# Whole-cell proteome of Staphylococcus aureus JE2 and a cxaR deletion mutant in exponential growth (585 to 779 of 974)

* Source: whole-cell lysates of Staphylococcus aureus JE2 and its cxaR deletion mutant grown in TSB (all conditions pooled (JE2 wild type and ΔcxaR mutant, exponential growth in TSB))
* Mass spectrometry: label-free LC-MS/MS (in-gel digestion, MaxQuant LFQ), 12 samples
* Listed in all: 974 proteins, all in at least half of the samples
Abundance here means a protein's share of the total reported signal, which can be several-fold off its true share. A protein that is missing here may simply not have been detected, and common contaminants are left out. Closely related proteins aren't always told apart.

| gene | protein name | share (%) |
| --- | --- | --- |
| SAUSA300_1710 | Putative lysophospholipase | 0.018 |
| SAUSA300_0816 | UPF0337 protein SAUSA300_0816 | 0.018 |
| SAUSA300_0726 | Glycerate kinase family protein | 0.018 |
| map | Methionine aminopeptidase | 0.018 |
| isaA | Probable transglycosylase IsaA | 0.017 |
| SAUSA300_0576 | Putative Pyridine nucleotide-disulphide oxidoreductase | 0.017 |
| SAUSA300_1692 | PepSY domain-containing protein | 0.017 |
| SAUSA300_2218 | Staphylococcal accessory regulator | 0.017 |
| SAUSA300_0526 | Methyltransferase small domain | 0.017 |
| SAUSA300_2234 | Inosine-uridine preferring nucleoside hydrolase | 0.017 |
| cysE | Serine acetyltransferase | 0.017 |
| SAUSA300_2296 | Esterase-like protein | 0.017 |
| gatD | Lipid II isoglutaminyl synthase (glutamine-hydrolyzing) subunit GatD | 0.017 |
| SAUSA300_1687 | FtsK/SpoIIIE family protein | 0.017 |
| SAUSA300_0014 | Cyclic-di-AMP phosphodiesterase | 0.017 |
| mreC | Cell shape-determining protein MreC | 0.017 |
| SAUSA300_0468 | Hydrolase, TatD family | 0.017 |
| fmtC | Phosphatidylglycerol lysyltransferase | 0.017 |
| msrR | Regulatory protein MsrR | 0.017 |
| murI | Glutamate racemase | 0.017 |
| SAUSA300_2132 | UPF0457 protein SAUSA300_2132 | 0.017 |
| SAUSA300_1579 | cysteine desulfurase | 0.017 |
| argR | Arginine repressor | 0.017 |
| SAUSA300_0761 | DUF2127 domain-containing protein | 0.017 |
| SAUSA300_0352 | ABC transporter, ATP-binding protein | 0.017 |
| SAUSA300_1229 | Hydrolase, haloacid dehalogenase-like family | 0.017 |
| SAUSA300_0538 | Uncharacterized epimerase/dehydratase SAUSA300_0538 | 0.017 |
| SAUSA300_1086 | Putative cell-division initiation protein | 0.016 |
| hemC | Porphobilinogen deaminase | 0.016 |
| mnhD1 | Na(+)/H(+) antiporter subunit D1 | 0.016 |
| SAUSA300_1590 | GTP pyrophosphokinase | 0.016 |
| SAUSA300_1182 | Pyruvate ferredoxin oxidoreductase, alpha subunit | 0.016 |
| bshC | Putative cysteine ligase BshC | 0.016 |
| SAUSA300_1864 | Putative membrane protein | 0.016 |
| tagA | N-acetylglucosaminyldiphosphoundecaprenol N-acetyl-beta-D-mannosaminyltransferase | 0.016 |
| SAUSA300_2315 | Uncharacterized lipoprotein SAUSA300_2315 | 0.016 |
| SAUSA300_1787 | HIT family protein | 0.016 |
| SAUSA300_0129 | Diacetyl reductase [(S)-acetoin forming] | 0.016 |
| azo1 | FMN-dependent NADPH-azoreductase | 0.016 |
| SAUSA300_2147 | Alcohol dehydrogenase, zinc-containing | 0.016 |
| rsbU | Sigma-B regulation protein | 0.016 |
| SAUSA300_1007 | Inositol monophosphatase family protein | 0.016 |
| SAUSA300_0748 | Nucleotide-binding protein SAUSA300_0748 | 0.016 |
| modA | Molybdenum ABC transporter, molybdenum-binding protein ModA | 0.016 |
| SAUSA300_2643 | Putative chromosome partioning protein, ParB family | 0.016 |
| pyrP | Uracil permease | 0.016 |
| purE | N5-carboxyaminoimidazole ribonucleotide mutase | 0.016 |
| SAUSA300_0620 | ABC transporter ATP-binding protein | 0.016 |
| SAUSA300_0798 | Lipoprotein | 0.016 |
| SAUSA300_2354 | Putative lipoprotein | 0.016 |
| uvrA | UvrABC system protein A | 0.016 |
| SAUSA300_0907 | GTP pyrophosphokinase | 0.016 |
| hemH | Coproporphyrin III ferrochelatase | 0.015 |
| aldA2 | Aldehyde dehydrogenase | 0.015 |
| SAUSA300_1199 | Putative aluminium resistance protein | 0.015 |
| ruvA | Holliday junction branch migration complex subunit RuvA | 0.015 |
| SAUSA300_0958 | Transcriptional regulator | 0.015 |
| dnaJ | Chaperone protein DnaJ | 0.015 |
| SAUSA300_2462 | Putative NAD(P)H nitroreductase SAUSA300_2462 | 0.015 |
| nnrD | ADP-dependent (S)-NAD(P)H-hydrate dehydratase | 0.015 |
| SAUSA300_2330 | DUF3139 domain-containing protein | 0.015 |
| rsfS | Ribosomal silencing factor RsfS | 0.015 |
| SAUSA300_2432 | 8-oxo-dGTP diphosphatase | 0.015 |
| dtd | D-aminoacyl-tRNA deacylase | 0.015 |
| queC | 7-cyano-7-deazaguanine synthase | 0.015 |
| panE | 2-dehydropantoate 2-reductase | 0.015 |
| SAUSA300_0406 | Putative restriction/modification system specificity protein | 0.015 |
| pbp4 | Penicillin-binding protein 4 | 0.015 |
| radA | DNA repair protein RadA | 0.015 |
| SAUSA300_1548 | ComE operon protein 2 | 0.014 |
| SAUSA300_1003 | Uncharacterized protein | 0.014 |
| SAUSA300_0230 | Putative membrane protein | 0.014 |
| SAUSA300_1324 | Probable queuosine precursor transporter | 0.014 |
| mcsB | Protein-arginine kinase | 0.014 |
| SAUSA300_0753 | Epimerase family protein SAUSA300_0753 | 0.014 |
| dnaB | Replicative DNA helicase | 0.014 |
| SAUSA300_0382 | L-cystine uptake protein TcyP | 0.014 |
| SAUSA300_1859 | Uncharacterized protein | 0.014 |
| SAUSA300_2133 | Transporter gate domain protein | 0.014 |
| metB | Cystathionine gamma-synthase | 0.014 |
| coaD | Phosphopantetheine adenylyltransferase | 0.014 |
| SAUSA300_2517 | Amidohydrolase family protein | 0.014 |
| tsaD | tRNA N6-adenosine threonylcarbamoyltransferase | 0.014 |
| menD | 2-succinyl-5-enolpyruvyl-6-hydroxy-3-cyclohexene-1-carboxylate synthase | 0.014 |
| nadK | NAD kinase | 0.014 |
| SAUSA300_1809 | Putative membrane protein | 0.014 |
| rpe | Ribulose-phosphate 3-epimerase | 0.014 |
| SAUSA300_0247 | Putative teichoic acid biosynthesis protein B | 0.014 |
| mnhE1 | Na(+)/H(+) antiporter subunit E1 | 0.014 |
| menA | 1,4-dihydroxy-2-naphthoate octaprenyltransferase | 0.014 |
| esxA | Type VII secretion system extracellular protein A | 0.014 |
| mtlD | Mannitol-1-phosphate 5-dehydrogenase | 0.014 |
| SAUSA300_2400 | Glutamyl-aminopeptidase | 0.014 |
| folB | 7,8-dihydroneopterin aldolase | 0.013 |
| glpP | Glycerol uptake operon antiterminator regulatory protein | 0.013 |
| SAUSA300_1520 | tRNA (Adenine-N(1))-methyltransferase | 0.013 |
| rpoZ | DNA-directed RNA polymerase subunit omega | 0.013 |
| fruB | Tagatose-6-phosphate kinase | 0.013 |
| dltB | Teichoic acid D-alanyltransferase | 0.013 |
| SAUSA300_2404 | Glutamate synthase domain-containing protein | 0.013 |
| SAUSA300_0362 | Mechanosensitive ion channel family protein | 0.013 |
| rqcH | Rqc2 homolog RqcH | 0.013 |
| qoxC | Probable quinol oxidase subunit 3 | 0.013 |
| SAUSA300_2093 | DUF393 domain-containing protein | 0.013 |
| SAUSA300_0234 | nitric oxide dioxygenase | 0.013 |
| SAUSA300_1856 | DJ-1/PfpI domain-containing protein | 0.013 |
| rsmG | Ribosomal RNA small subunit methyltransferase G | 0.013 |
| polC | DNA polymerase III PolC-type | 0.013 |
| SAUSA300_2297 | Uncharacterized protein | 0.013 |
| potA | Spermidine/putrescine import ATP-binding protein PotA | 0.013 |
| hemE | Uroporphyrinogen decarboxylase | 0.013 |
| SAUSA300_0383 | DNA-binding protein | 0.013 |
| isaB | Immunodominant staphylococcal antigen B | 0.013 |
| SAUSA300_2504 | Acyltransferase | 0.013 |
| SAUSA300_1333 | Dynamin N-terminal domain-containing protein | 0.013 |
| SAUSA300_1728 | Oxidoreductase, aldo/keto reductase family | 0.013 |
| SAUSA300_2529 | PhnB-like domain-containing protein | 0.013 |
| SAUSA300_0079 | Putative lipoprotein | 0.013 |
| topB | DNA topoisomerase 3 | 0.012 |
| SAUSA300_1689 | UPF0354 protein SAUSA300_1689 | 0.012 |
| SAUSA300_1523 | Putative pyruvate, phosphate dikinase regulatory protein | 0.012 |
| plsY | Glycerol-3-phosphate acyltransferase | 0.012 |
| SAUSA300_2112 | YbbR-like domain-containing protein | 0.012 |
| SAUSA300_0550 | Glycosyl transferase, group 1 family protein | 0.012 |
| SAUSA300_0541 | Deoxynucleoside kinase family protein | 0.012 |
| ftsK | DNA translocase FtsK | 0.012 |
| fhuA | Ferrichrome transport ATP-binding protein fhuA | 0.012 |
| SAUSA300_0992 | Putative lipoprotein | 0.012 |
| SAUSA300_2381 | Peptidase C39-like domain-containing protein | 0.012 |
| lysA | Diaminopimelate decarboxylase | 0.012 |
| SAUSA300_0922 | Membrane protein, TerC family | 0.012 |
| aroA | 3-phosphoshikimate 1-carboxyvinyltransferase | 0.012 |
| SAUSA300_2213 | AcrB/AcrD/AcrF family protein | 0.012 |
| SAUSA300_2580 | Isochorismatase family protein | 0.012 |
| SAUSA300_0702 | Urea amidolyase-related protein | 0.012 |
| pknB | non-specific serine/threonine protein kinase | 0.012 |
| SAUSA300_2097 | NAD(P)-binding domain-containing protein | 0.012 |
| SAUSA300_0630 | ABC transporter, ATP-binding protein | 0.012 |
| SAUSA300_1519 | GTP cyclohydrolase 1 type 2 homolog | 0.012 |
| est | Carboxylesterase | 0.012 |
| SAUSA300_1971 | Endoribonuclease MazF | 0.012 |
| coaE | Dephospho-CoA kinase | 0.012 |
| SAUSA300_2257 | DUF1641 domain-containing protein | 0.012 |
| SAUSA300_2101 | SAP domain protein | 0.012 |
| moaB | Molybdenum cofactor biosynthesis protein B | 0.012 |
| SAUSA300_1349 | Glycosyl transferase, group 1 family protein | 0.011 |
| SAUSA300_1582 | UPF0337 protein SAUSA300_1582 | 0.011 |
| SAUSA300_0598 | Putative iron compound ABC transporter, iron compound-binding protein | 0.011 |
| gtaB | UTP--glucose-1-phosphate uridylyltransferase | 0.011 |
| hutU | Urocanate hydratase | 0.011 |
| SAUSA300_0788 | Nitroreductase family protein | 0.011 |
| SAUSA300_2087 | Peptidase M20 domain-containing protein 2 | 0.011 |
| SAUSA300_0621 | Manganese transport regulator | 0.011 |
| SAUSA300_2431 | Putative helicase | 0.011 |
| SAUSA300_2040 | Putative membrane protein | 0.011 |
| fni | Isopentenyl-diphosphate delta-isomerase | 0.011 |
| SAUSA300_2272 | Activator of Hsp90 ATPase homologue 1-like C-terminal domain-containing protein | 0.011 |
| SAUSA300_1460 | Peptidase, M20/M25/M40 family | 0.011 |
| SAUSA300_1662 | Aminotransferase, class V | 0.011 |
| nagB | Glucosamine-6-phosphate deaminase | 0.011 |
| SAUSA300_1112 | protein-serine/threonine phosphatase | 0.011 |
| SAUSA300_0419 | Uncharacterized lipoprotein SAUSA300_0419 | 0.011 |
| SAUSA300_0980 | Putative membrane protein | 0.011 |
| SAUSA300_2387 | NAD dependent epimerase/dehydratase family protein | 0.011 |
| SAUSA300_1183 | Pyruvate ferredoxin oxidoreductase, beta subunit | 0.011 |
| SAUSA300_0593 | Cytosolic protein | 0.011 |
| mfd | Transcription-repair-coupling factor | 0.011 |
| mvaD | diphosphomevalonate decarboxylase | 0.011 |
| ctpA | Probable CtpA-like serine protease | 0.011 |
| treP | PTS system, trehalose-specific IIBC component | 0.011 |
| aroB | 3-dehydroquinate synthase | 0.011 |
| sodM | Superoxide dismutase [Mn/Fe] 2 | 0.011 |
| dinG | 3'-5' exonuclease DinG | 0.01 |
| SAUSA300_1740 | DUF4352 domain-containing protein | 0.01 |
| trhO | tRNA uridine(34) hydroxylase | 0.01 |
| tmk | Thymidylate kinase | 0.01 |
| folA | Dihydrofolate reductase | 0.01 |
| smc | Chromosome partition protein Smc | 0.01 |
| SAUSA300_0945 | isochorismate synthase | 0.01 |
| SAUSA300_0923 | Serine protease HtrA-like | 0.01 |
| SAUSA300_0911 | Transporter, monovalent cation:proton antiporter-2 (CPA2) family protein | 0.0099 |
| uvrB | UvrABC system protein B | 0.0096 |
| SAUSA300_2627 | 2-oxoglutarate/malate translocator | 0.0096 |
| mroQ | Membrane-embedded CAAX protease MroQ | 0.0095 |
| SAUSA300_0592 | Uncharacterized protein | 0.0095 |
| SAUSA300_1516 | ABC transporter, ATP-binding protein | 0.0095 |
| SAUSA300_2236 | Acyl-CoA dehydrogenase | 0.0095 |
| queF | NADPH-dependent 7-cyano-7-deazaguanine reductase | 0.0095 |
| SAUSA300_2403 | Putative lipoprotein | 0.0094 |
| SAUSA300_1706 | Radical SAM core domain-containing protein | 0.0094 |
| ipdC | Indole-3-pyruvate decarboxylase | 0.0094 |
| SAUSA300_0483 | Tetrapyrrole methylase family protein | 0.0093 |
| trmR | tRNA 5-hydroxyuridine methyltransferase | 0.0093 |
| SAUSA300_1852 | Putative ABC transporter, ATP-binding protein | 0.0093 |
| recN | DNA repair protein RecN | 0.0093 |